**Equus caballus TWF1 Twinfilin-1**

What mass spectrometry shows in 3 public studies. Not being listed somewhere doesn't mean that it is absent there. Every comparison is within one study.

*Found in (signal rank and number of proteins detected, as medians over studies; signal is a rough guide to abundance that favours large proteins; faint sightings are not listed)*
* myofibroblasts: rank 700 of 3200 (1 study)
* superficial digital flexor tendon: rank 1200 of 4600 (1 study)
* common digital extensor tendon: rank 1200 of 3800 (1 study)
* deep digital flexor tendon: rank 1400 of 3900 (1 study)
* articular cartilage: rank 1300 of 3000 (1 study)